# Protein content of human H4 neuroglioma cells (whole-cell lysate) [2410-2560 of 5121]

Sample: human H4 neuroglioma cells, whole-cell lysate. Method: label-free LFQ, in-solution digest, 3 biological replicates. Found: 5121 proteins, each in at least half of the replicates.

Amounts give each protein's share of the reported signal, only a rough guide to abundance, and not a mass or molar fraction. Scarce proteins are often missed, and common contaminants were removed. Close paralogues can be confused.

{"rank": 2410, "gene": "AAK1", "accession": "Q2M2I8", "protein": "AP2-associated protein kinase 1", "abundance (ppm)": 28, "detected_in": "3/3"}
{"rank": 2411, "gene": "TRIM16", "accession": "O95361", "protein": "Tripartite motif-containing protein 16", "abundance (ppm)": 28, "detected_in": "3/3"}
{"rank": 2412, "gene": "PPM1F", "accession": "P49593", "protein": "Protein phosphatase 1F", "abundance (ppm)": 28, "detected_in": "3/3"}
{"rank": 2413, "gene": "CCDC50", "accession": "Q8IVM0", "protein": "Coiled-coil domain-containing protein 50", "abundance (ppm)": 28, "detected_in": "2/3"}
{"rank": 2414, "gene": "NT5C2", "accession": "P49902", "protein": "Cytosolic purine 5'-nucleotidase", "abundance (ppm)": 27, "detected_in": "3/3"}
{"rank": 2415, "gene": "EXT2", "accession": "Q93063", "protein": "Exostosin-2", "abundance (ppm)": 27, "detected_in": "3/3"}
{"rank": 2416, "gene": "SNX27", "accession": "Q96L92", "protein": "Sorting nexin-27", "abundance (ppm)": 27, "detected_in": "3/3"}
{"rank": 2417, "gene": "PNPO", "accession": "Q9NVS9", "protein": "Pyridoxine-5'-phosphate oxidase", "abundance (ppm)": 27, "detected_in": "3/3"}
{"rank": 2418, "gene": "UBQLN2", "accession": "Q9UHD9", "protein": "Ubiquilin-2", "abundance (ppm)": 27, "detected_in": "3/3"}
{"rank": 2419, "gene": "MRPS16", "accession": "Q9Y3D3", "protein": "Small ribosomal subunit protein bS16m", "abundance (ppm)": 27, "detected_in": "3/3"}
{"rank": 2420, "gene": "PIH1D1", "accession": "Q9NWS0", "protein": "PIH1 domain-containing protein 1", "abundance (ppm)": 27, "detected_in": "3/3"}
{"rank": 2421, "gene": "TNFRSF10B", "accession": "O14763", "protein": "Tumor necrosis factor receptor superfamily member 10B", "abundance (ppm)": 27, "detected_in": "3/3"}
{"rank": 2422, "gene": "PRXL2A", "accession": "Q9BRX8", "protein": "Peroxiredoxin-like 2A", "abundance (ppm)": 27, "detected_in": "2/3"}
{"rank": 2423, "gene": "UBE2T", "accession": "Q9NPD8", "protein": "Ubiquitin-conjugating enzyme E2 T", "abundance (ppm)": 27, "detected_in": "3/3"}
{"rank": 2424, "gene": "AKAP9", "accession": "Q99996", "protein": "A-kinase anchor protein 9", "abundance (ppm)": 27, "detected_in": "3/3"}
{"rank": 2425, "gene": "UBAP1", "accession": "Q9NZ09", "protein": "Ubiquitin-associated protein 1", "abundance (ppm)": 27, "detected_in": "3/3"}
{"rank": 2426, "gene": "ACP1", "accession": "P24666", "protein": "Low molecular weight phosphotyrosine protein phosphatase", "abundance (ppm)": 27, "detected_in": "3/3"}
{"rank": 2427, "gene": "KLC1", "accession": "Q07866", "protein": "Kinesin light chain 1", "abundance (ppm)": 27, "detected_in": "3/3"}
{"rank": 2428, "gene": "SAAL1", "accession": "Q96ER3", "protein": "Protein SAAL1", "abundance (ppm)": 27, "detected_in": "2/3"}
{"rank": 2429, "gene": "SF3B6", "accession": "Q9Y3B4", "protein": "Splicing factor 3B subunit 6", "abundance (ppm)": 27, "detected_in": "3/3"}
{"rank": 2430, "gene": "PURA", "accession": "Q00577", "protein": "Transcriptional activator protein Pur-alpha", "abundance (ppm)": 27, "detected_in": "3/3"}
{"rank": 2431, "gene": "GFUS", "accession": "Q13630", "protein": "GDP-L-fucose synthase", "abundance (ppm)": 27, "detected_in": "3/3"}
{"rank": 2432, "gene": "ARFGEF2", "accession": "Q9Y6D5", "protein": "Brefeldin A-inhibited guanine nucleotide-exchange protein 2", "abundance (ppm)": 27, "detected_in": "3/3"}
{"rank": 2433, "gene": "ELMOD2", "accession": "Q8IZ81", "protein": "ELMO domain-containing protein 2", "abundance (ppm)": 27, "detected_in": "3/3"}
{"rank": 2434, "gene": "VPS35L", "accession": "Q7Z3J2", "protein": "VPS35 endosomal protein-sorting factor-like", "abundance (ppm)": 27, "detected_in": "3/3"}
{"rank": 2435, "gene": "EXOSC5", "accession": "Q9NQT4", "protein": "Exosome complex component RRP46", "abundance (ppm)": 27, "detected_in": "3/3"}
{"rank": 2436, "gene": "AGL", "accession": "P35573", "protein": "Glycogen debranching enzyme", "abundance (ppm)": 27, "detected_in": "3/3"}
{"rank": 2437, "gene": "ABRACL", "accession": "Q9P1F3", "protein": "Costars family protein ABRACL", "abundance (ppm)": 27, "detected_in": "2/3"}
{"rank": 2438, "gene": "MESD", "accession": "Q14696", "protein": "LRP chaperone MESD", "abundance (ppm)": 27, "detected_in": "3/3"}
{"rank": 2439, "gene": "OS9", "accession": "Q13438", "protein": "Protein OS-9", "abundance (ppm)": 27, "detected_in": "3/3"}
{"rank": 2440, "gene": "MRPL48", "accession": "Q96GC5", "protein": "Large ribosomal subunit protein mL48", "abundance (ppm)": 27, "detected_in": "3/3"}
{"rank": 2441, "gene": "MTA1", "accession": "Q13330", "protein": "Metastasis-associated protein MTA1", "abundance (ppm)": 27, "detected_in": "3/3"}
{"rank": 2442, "gene": "SUPV3L1", "accession": "Q8IYB8", "protein": "ATP-dependent RNA helicase SUPV3L1, mitochondrial", "abundance (ppm)": 27, "detected_in": "3/3"}
{"rank": 2443, "gene": "GGH", "accession": "Q92820", "protein": "Gamma-glutamyl hydrolase", "abundance (ppm)": 27, "detected_in": "3/3"}
{"rank": 2444, "gene": "MOCOS", "accession": "Q96EN8", "protein": "Molybdenum cofactor sulfurase", "abundance (ppm)": 27, "detected_in": "3/3"}
{"rank": 2445, "gene": "POLE3", "accession": "Q9NRF9", "protein": "DNA polymerase epsilon subunit 3", "abundance (ppm)": 27, "detected_in": "3/3"}
{"rank": 2446, "gene": "USP24", "accession": "Q9UPU5", "protein": "Ubiquitin carboxyl-terminal hydrolase 24", "abundance (ppm)": 27, "detected_in": "3/3"}
{"rank": 2447, "gene": "UBE2V2", "accession": "Q15819", "protein": "Ubiquitin-conjugating enzyme E2 variant 2", "abundance (ppm)": 27, "detected_in": "3/3"}
{"rank": 2448, "gene": "HTT", "accession": "P42858", "protein": "Huntingtin", "abundance (ppm)": 27, "detected_in": "3/3"}
{"rank": 2449, "gene": "ATP1B1", "accession": "P05026", "protein": "Sodium/potassium-transporting ATPase subunit beta-1", "abundance (ppm)": 27, "detected_in": "3/3"}
{"rank": 2450, "gene": "TOMM34", "accession": "Q15785", "protein": "Mitochondrial import receptor subunit TOM34", "abundance (ppm)": 27, "detected_in": "3/3"}
{"rank": 2451, "gene": "GAPVD1", "accession": "Q14C86", "protein": "GTPase-activating protein and VPS9 domain-containing protein 1", "abundance (ppm)": 26, "detected_in": "3/3"}
{"rank": 2452, "gene": "ABCB6", "accession": "Q9NP58", "protein": "ATP-binding cassette sub-family B member 6", "abundance (ppm)": 26, "detected_in": "3/3"}
{"rank": 2453, "gene": "SRP19", "accession": "P09132", "protein": "Signal recognition particle 19 kDa protein", "abundance (ppm)": 26, "detected_in": "3/3"}
{"rank": 2454, "gene": "CD63", "accession": "P08962", "protein": "CD63 antigen", "abundance (ppm)": 26, "detected_in": "2/3"}
{"rank": 2455, "gene": "LPCAT1", "accession": "Q8NF37", "protein": "Lysophosphatidylcholine acyltransferase 1", "abundance (ppm)": 26, "detected_in": "3/3"}
{"rank": 2456, "gene": "GFPT2", "accession": "O94808", "protein": "Glutamine--fructose-6-phosphate aminotransferase [isomerizing] 2", "abundance (ppm)": 26, "detected_in": "3/3"}
{"rank": 2457, "gene": "ATG3", "accession": "Q9NT62", "protein": "Ubiquitin-like-conjugating enzyme ATG3", "abundance (ppm)": 26, "detected_in": "3/3"}
{"rank": 2458, "gene": "GRB10", "accession": "Q13322", "protein": "Growth factor receptor-bound protein 10", "abundance (ppm)": 26, "detected_in": "3/3"}
{"rank": 2459, "gene": "COPS8", "accession": "Q99627", "protein": "COP9 signalosome complex subunit 8", "abundance (ppm)": 26, "detected_in": "3/3"}
{"rank": 2460, "gene": "ILKAP", "accession": "Q9H0C8", "protein": "Integrin-linked kinase-associated serine/threonine phosphatase 2C", "abundance (ppm)": 26, "detected_in": "3/3"}
{"rank": 2461, "gene": "NT5C3A", "accession": "Q9H0P0", "protein": "Cytosolic 5'-nucleotidase 3A", "abundance (ppm)": 26, "detected_in": "3/3"}
{"rank": 2462, "gene": "FAM136A", "accession": "Q96C01", "protein": "Protein FAM136A", "abundance (ppm)": 26, "detected_in": "3/3"}
{"rank": 2463, "gene": "YTHDF2", "accession": "Q9Y5A9", "protein": "YTH domain-containing family protein 2", "abundance (ppm)": 26, "detected_in": "3/3"}
{"rank": 2464, "gene": "MINPP1", "accession": "Q9UNW1", "protein": "Multiple inositol polyphosphate phosphatase 1", "abundance (ppm)": 26, "detected_in": "3/3"}
{"rank": 2465, "gene": "NDUFA12", "accession": "Q9UI09", "protein": "NADH dehydrogenase [ubiquinone] 1 alpha subcomplex subunit 12", "abundance (ppm)": 26, "detected_in": "3/3"}
{"rank": 2466, "gene": "RUSF1", "accession": "Q96GQ5", "protein": "RUS family member 1", "abundance (ppm)": 26, "detected_in": "3/3"}
{"rank": 2467, "gene": "INTS5", "accession": "Q6P9B9", "protein": "Integrator complex subunit 5", "abundance (ppm)": 26, "detected_in": "3/3"}
{"rank": 2468, "gene": "CYB5B", "accession": "O43169", "protein": "Cytochrome b5 type B", "abundance (ppm)": 26, "detected_in": "3/3"}
{"rank": 2469, "gene": "PSMB10", "accession": "P40306", "protein": "Proteasome subunit beta type-10", "abundance (ppm)": 26, "detected_in": "3/3"}
{"rank": 2470, "gene": "PPFIBP1", "accession": "Q86W92", "protein": "Liprin-beta-1", "abundance (ppm)": 26, "detected_in": "3/3"}
{"rank": 2471, "gene": "MAPK14", "accession": "Q16539", "protein": "Mitogen-activated protein kinase 14", "abundance (ppm)": 26, "detected_in": "3/3"}
{"rank": 2472, "gene": "TPRKB", "accession": "Q9Y3C4", "protein": "EKC/KEOPS complex subunit TPRKB", "abundance (ppm)": 26, "detected_in": "3/3"}
{"rank": 2473, "gene": "GMFB", "accession": "P60983", "protein": "Glia maturation factor beta", "abundance (ppm)": 26, "detected_in": "3/3"}
{"rank": 2474, "gene": "DNAJC11", "accession": "Q9NVH1", "protein": "DnaJ homolog subfamily C member 11", "abundance (ppm)": 26, "detected_in": "3/3"}
{"rank": 2475, "gene": "CADM1", "accession": "Q9BY67", "protein": "Cell adhesion molecule 1", "abundance (ppm)": 26, "detected_in": "3/3"}
{"rank": 2476, "gene": "NDUFB6", "accession": "O95139", "protein": "NADH dehydrogenase [ubiquinone] 1 beta subcomplex subunit 6", "abundance (ppm)": 26, "detected_in": "3/3"}
{"rank": 2477, "gene": "MRPL40", "accession": "Q9NQ50", "protein": "Large ribosomal subunit protein mL40", "abundance (ppm)": 26, "detected_in": "3/3"}
{"rank": 2478, "gene": "AGO2", "accession": "Q9UKV8", "protein": "Protein argonaute-2", "abundance (ppm)": 26, "detected_in": "3/3"}
{"rank": 2479, "gene": "KDM2A", "accession": "Q9Y2K7", "protein": "Lysine-specific demethylase 2A", "abundance (ppm)": 26, "detected_in": "3/3"}
{"rank": 2480, "gene": "SPARC", "accession": "P09486", "protein": "SPARC", "abundance (ppm)": 26, "detected_in": "3/3"}
{"rank": 2481, "gene": "SHC1", "accession": "P29353", "protein": "SHC-transforming protein 1", "abundance (ppm)": 26, "detected_in": "3/3"}
{"rank": 2482, "gene": "SLC16A1", "accession": "P53985", "protein": "Monocarboxylate transporter 1", "abundance (ppm)": 26, "detected_in": "2/3"}
{"rank": 2483, "gene": "SEC61G", "accession": "P60059", "protein": "Protein transport protein Sec61 subunit gamma", "abundance (ppm)": 26, "detected_in": "2/3"}
{"rank": 2484, "gene": "UBE2Z", "accession": "Q9H832", "protein": "Ubiquitin-conjugating enzyme E2 Z", "abundance (ppm)": 26, "detected_in": "3/3"}
{"rank": 2485, "gene": "RSF1", "accession": "Q96T23", "protein": "Remodeling and spacing factor 1", "abundance (ppm)": 26, "detected_in": "3/3"}
{"rank": 2486, "gene": "MRPS17", "accession": "Q9Y2R5", "protein": "Small ribosomal subunit protein uS17m", "abundance (ppm)": 26, "detected_in": "3/3"}
{"rank": 2487, "gene": "MPI", "accession": "P34949", "protein": "Mannose-6-phosphate isomerase", "abundance (ppm)": 26, "detected_in": "3/3"}
{"rank": 2488, "gene": "CC2D1A", "accession": "Q6P1N0", "protein": "Coiled-coil and C2 domain-containing protein 1A", "abundance (ppm)": 26, "detected_in": "3/3"}
{"rank": 2489, "gene": "COPS7A", "accession": "Q9UBW8", "protein": "COP9 signalosome complex subunit 7a", "abundance (ppm)": 26, "detected_in": "3/3"}
{"rank": 2490, "gene": "ATP6V1C1", "accession": "P21283", "protein": "V-type proton ATPase subunit C 1", "abundance (ppm)": 26, "detected_in": "3/3"}
{"rank": 2491, "gene": "NELFB", "accession": "Q8WX92", "protein": "Negative elongation factor B", "abundance (ppm)": 26, "detected_in": "3/3"}
{"rank": 2492, "gene": "RPL22L1", "accession": "Q6P5R6", "protein": "Ribosomal protein eL22-like", "abundance (ppm)": 26, "detected_in": "3/3"}
{"rank": 2493, "gene": "ECSIT", "accession": "Q9BQ95", "protein": "Evolutionarily conserved signaling intermediate in Toll pathway, mitochondrial", "abundance (ppm)": 26, "detected_in": "3/3"}
{"rank": 2494, "gene": "WRNIP1", "accession": "Q96S55", "protein": "ATPase WRNIP1", "abundance (ppm)": 25, "detected_in": "3/3"}
{"rank": 2495, "gene": "SDE2", "accession": "Q6IQ49", "protein": "Splicing regulator SDE2", "abundance (ppm)": 25, "detected_in": "3/3"}
{"rank": 2496, "gene": "PCCB", "accession": "P05166", "protein": "Propionyl-CoA carboxylase beta chain, mitochondrial", "abundance (ppm)": 25, "detected_in": "3/3"}
{"rank": 2497, "gene": "MEMO1", "accession": "Q9Y316", "protein": "Protein MEMO1", "abundance (ppm)": 25, "detected_in": "3/3"}
{"rank": 2498, "gene": "EXOC3", "accession": "O60645", "protein": "Exocyst complex component 3", "abundance (ppm)": 25, "detected_in": "3/3"}
{"rank": 2499, "gene": "KIF22", "accession": "Q14807", "protein": "Kinesin-like protein KIF22", "abundance (ppm)": 25, "detected_in": "2/3"}
{"rank": 2500, "gene": "ZCCHC8", "accession": "Q6NZY4", "protein": "Zinc finger CCHC domain-containing protein 8", "abundance (ppm)": 25, "detected_in": "3/3"}
{"rank": 2501, "gene": "ARL2", "accession": "P36404", "protein": "ADP-ribosylation factor-like protein 2", "abundance (ppm)": 25, "detected_in": "2/3"}
{"rank": 2502, "gene": "SMAD5", "accession": "Q99717", "protein": "Mothers against decapentaplegic homolog 5", "abundance (ppm)": 25, "detected_in": "3/3"}
{"rank": 2503, "gene": "RRP7A", "accession": "Q9Y3A4", "protein": "Ribosomal RNA-processing protein 7 homolog A", "abundance (ppm)": 25, "detected_in": "3/3"}
{"rank": 2504, "gene": "PDGFRB", "accession": "P09619", "protein": "Platelet-derived growth factor receptor beta", "abundance (ppm)": 25, "detected_in": "3/3"}
{"rank": 2505, "gene": "NUP37", "accession": "Q8NFH4", "protein": "Nucleoporin Nup37", "abundance (ppm)": 25, "detected_in": "3/3"}
{"rank": 2506, "gene": "LOX", "accession": "P28300", "protein": "Protein-lysine 6-oxidase", "abundance (ppm)": 25, "detected_in": "3/3"}
{"rank": 2507, "gene": "RAB3GAP2", "accession": "Q9H2M9", "protein": "Rab3 GTPase-activating protein non-catalytic subunit", "abundance (ppm)": 25, "detected_in": "3/3"}
{"rank": 2508, "gene": "TAP2", "accession": "Q03519", "protein": "Antigen peptide transporter 2", "abundance (ppm)": 25, "detected_in": "3/3"}
{"rank": 2509, "gene": "TBC1D15", "accession": "Q8TC07", "protein": "TBC1 domain family member 15", "abundance (ppm)": 25, "detected_in": "3/3"}
{"rank": 2510, "gene": "CPS1", "accession": "P31327", "protein": "Carbamoyl-phosphate synthase [ammonia], mitochondrial", "abundance (ppm)": 25, "detected_in": "3/3"}
{"rank": 2511, "gene": "ATP6V1D", "accession": "Q9Y5K8", "protein": "V-type proton ATPase subunit D", "abundance (ppm)": 25, "detected_in": "3/3"}
{"rank": 2512, "gene": "PDHX", "accession": "O00330", "protein": "Pyruvate dehydrogenase protein X component, mitochondrial", "abundance (ppm)": 25, "detected_in": "3/3"}
{"rank": 2513, "gene": "AATF", "accession": "Q9NY61", "protein": "Protein AATF", "abundance (ppm)": 25, "detected_in": "3/3"}
{"rank": 2514, "gene": "EXOC7", "accession": "Q9UPT5", "protein": "Exocyst complex component 7", "abundance (ppm)": 25, "detected_in": "3/3"}
{"rank": 2515, "gene": "ACADSB", "accession": "P45954", "protein": "Short/branched chain specific acyl-CoA dehydrogenase, mitochondrial", "abundance (ppm)": 25, "detected_in": "3/3"}
{"rank": 2516, "gene": "PCCA", "accession": "P05165", "protein": "Propionyl-CoA carboxylase alpha chain, mitochondrial", "abundance (ppm)": 25, "detected_in": "3/3"}
{"rank": 2517, "gene": "VPS16", "accession": "Q9H269", "protein": "Vacuolar protein sorting-associated protein 16 homolog", "abundance (ppm)": 25, "detected_in": "3/3"}
{"rank": 2518, "gene": "NDRG3", "accession": "Q9UGV2", "protein": "Protein NDRG3", "abundance (ppm)": 25, "detected_in": "3/3"}
{"rank": 2519, "gene": "USP32", "accession": "Q8NFA0", "protein": "Ubiquitin carboxyl-terminal hydrolase 32", "abundance (ppm)": 25, "detected_in": "2/3"}
{"rank": 2520, "gene": "RFC1", "accession": "P35251", "protein": "Replication factor C subunit 1", "abundance (ppm)": 25, "detected_in": "3/3"}
{"rank": 2521, "gene": "BPNT2", "accession": "Q9NX62", "protein": "Golgi-resident adenosine 3',5'-bisphosphate 3'-phosphatase", "abundance (ppm)": 25, "detected_in": "2/3"}
{"rank": 2522, "gene": "TAMM41", "accession": "Q96BW9", "protein": "Phosphatidate cytidylyltransferase, mitochondrial", "abundance (ppm)": 25, "detected_in": "3/3"}
{"rank": 2523, "gene": "NDUFA11", "accession": "Q86Y39", "protein": "NADH dehydrogenase [ubiquinone] 1 alpha subcomplex subunit 11", "abundance (ppm)": 25, "detected_in": "3/3"}
{"rank": 2524, "gene": "ATP5MK", "accession": "Q96IX5", "protein": "ATP synthase F(0) complex subunit k, mitochondrial", "abundance (ppm)": 25, "detected_in": "3/3"}
{"rank": 2525, "gene": "GID8", "accession": "Q9NWU2", "protein": "Glucose-induced degradation protein 8 homolog", "abundance (ppm)": 25, "detected_in": "2/3"}
{"rank": 2526, "gene": "RAD21", "accession": "O60216", "protein": "Double-strand-break repair protein rad21 homolog", "abundance (ppm)": 25, "detected_in": "3/3"}
{"rank": 2527, "gene": "GPX1", "accession": "P07203", "protein": "Glutathione peroxidase 1", "abundance (ppm)": 25, "detected_in": "3/3"}
{"rank": 2528, "gene": "PTRHD1", "accession": "Q6GMV3", "protein": "Putative peptidyl-tRNA hydrolase PTRHD1", "abundance (ppm)": 25, "detected_in": "3/3"}
{"rank": 2529, "gene": "DDX50", "accession": "Q9BQ39", "protein": "ATP-dependent RNA helicase DDX50", "abundance (ppm)": 25, "detected_in": "3/3"}
{"rank": 2530, "gene": "PLXNA1", "accession": "Q9UIW2", "protein": "Plexin-A1", "abundance (ppm)": 25, "detected_in": "3/3"}
{"rank": 2531, "gene": "TIMM29", "accession": "Q9BSF4", "protein": "Mitochondrial import inner membrane translocase subunit Tim29", "abundance (ppm)": 25, "detected_in": "3/3"}
{"rank": 2532, "gene": "MMGT1", "accession": "Q8N4V1", "protein": "ER membrane protein complex subunit 5", "abundance (ppm)": 25, "detected_in": "3/3"}
{"rank": 2533, "gene": "GNB4", "accession": "Q9HAV0", "protein": "Guanine nucleotide-binding protein subunit beta-4", "abundance (ppm)": 25, "detected_in": "3/3"}
{"rank": 2534, "gene": "CNOT3", "accession": "O75175", "protein": "CCR4-NOT transcription complex subunit 3", "abundance (ppm)": 25, "detected_in": "3/3"}
{"rank": 2535, "gene": "MEAK7", "accession": "Q6P9B6", "protein": "MTOR-associated protein MEAK7", "abundance (ppm)": 25, "detected_in": "3/3"}
{"rank": 2536, "gene": "SSR3", "accession": "Q9UNL2", "protein": "Translocon-associated protein subunit gamma", "abundance (ppm)": 25, "detected_in": "3/3"}
{"rank": 2537, "gene": "SH3PXD2B", "accession": "A1X283", "protein": "SH3 and PX domain-containing protein 2B", "abundance (ppm)": 25, "detected_in": "3/3"}
{"rank": 2538, "gene": "EMC2", "accession": "Q15006", "protein": "ER membrane protein complex subunit 2", "abundance (ppm)": 25, "detected_in": "3/3"}
{"rank": 2539, "gene": "SPC24", "accession": "Q8NBT2", "protein": "Kinetochore protein Spc24", "abundance (ppm)": 25, "detected_in": "3/3"}
{"rank": 2540, "gene": "EARS2", "accession": "Q5JPH6", "protein": "Nondiscriminating glutamyl-tRNA synthetase EARS2, mitochondrial", "abundance (ppm)": 25, "detected_in": "3/3"}
{"rank": 2541, "gene": "OGFOD1", "accession": "Q8N543", "protein": "Prolyl 3-hydroxylase OGFOD1", "abundance (ppm)": 24, "detected_in": "2/3"}
{"rank": 2542, "gene": "TST", "accession": "Q16762", "protein": "Thiosulfate sulfurtransferase", "abundance (ppm)": 24, "detected_in": "3/3"}
{"rank": 2543, "gene": "TUBGCP2", "accession": "Q9BSJ2", "protein": "Gamma-tubulin complex component 2", "abundance (ppm)": 24, "detected_in": "3/3"}
{"rank": 2544, "gene": "RAB11FIP5", "accession": "Q9BXF6", "protein": "Rab11 family-interacting protein 5", "abundance (ppm)": 24, "detected_in": "3/3"}
{"rank": 2545, "gene": "POLR1B", "accession": "Q9H9Y6", "protein": "DNA-directed RNA polymerase I subunit RPA2", "abundance (ppm)": 24, "detected_in": "3/3"}
{"rank": 2546, "gene": "AHCYL1", "accession": "O43865", "protein": "S-adenosylhomocysteine hydrolase-like protein 1", "abundance (ppm)": 24, "detected_in": "3/3"}
{"rank": 2547, "gene": "PIGK", "accession": "Q92643", "protein": "GPI-anchor transamidase", "abundance (ppm)": 24, "detected_in": "3/3"}
{"rank": 2548, "gene": "EXOC8", "accession": "Q8IYI6", "protein": "Exocyst complex component 8", "abundance (ppm)": 24, "detected_in": "3/3"}
{"rank": 2549, "gene": "CHCHD4", "accession": "Q8N4Q1", "protein": "Mitochondrial intermembrane space import and assembly protein 40", "abundance (ppm)": 24, "detected_in": "2/3"}
{"rank": 2550, "gene": "UACA", "accession": "Q9BZF9", "protein": "Uveal autoantigen with coiled-coil domains and ankyrin repeats", "abundance (ppm)": 24, "detected_in": "3/3"}
{"rank": 2551, "gene": "CPSF3", "accession": "Q9UKF6", "protein": "Cleavage and polyadenylation specificity factor subunit 3", "abundance (ppm)": 24, "detected_in": "3/3"}
{"rank": 2552, "gene": "DHX16", "accession": "O60231", "protein": "Pre-mRNA-splicing factor ATP-dependent RNA helicase DHX16", "abundance (ppm)": 24, "detected_in": "3/3"}
{"rank": 2553, "gene": "SERPINE1", "accession": "P05121", "protein": "Plasminogen activator inhibitor 1", "abundance (ppm)": 24, "detected_in": "3/3"}
{"rank": 2554, "gene": "ATP6V0A1", "accession": "Q93050", "protein": "V-type proton ATPase 116 kDa subunit a 1", "abundance (ppm)": 24, "detected_in": "3/3"}
{"rank": 2555, "gene": "DNAJA2", "accession": "O60884", "protein": "DnaJ homolog subfamily A member 2", "abundance (ppm)": 24, "detected_in": "2/3"}
{"rank": 2556, "gene": "TES", "accession": "Q9UGI8", "protein": "Testin", "abundance (ppm)": 24, "detected_in": "3/3"}
{"rank": 2557, "gene": "PPFIA1", "accession": "Q13136", "protein": "Liprin-alpha-1", "abundance (ppm)": 24, "detected_in": "3/3"}
{"rank": 2558, "gene": "INTS1", "accession": "Q8N201", "protein": "Integrator complex subunit 1", "abundance (ppm)": 24, "detected_in": "3/3"}
{"rank": 2559, "gene": "NDUFS6", "accession": "O75380", "protein": "NADH dehydrogenase [ubiquinone] iron-sulfur protein 6, mitochondrial", "abundance (ppm)": 24, "detected_in": "3/3"}
{"rank": 2560, "gene": "BRD4", "accession": "O60885", "protein": "Bromodomain-containing protein 4", "abundance (ppm)": 24, "detected_in": "3/3"}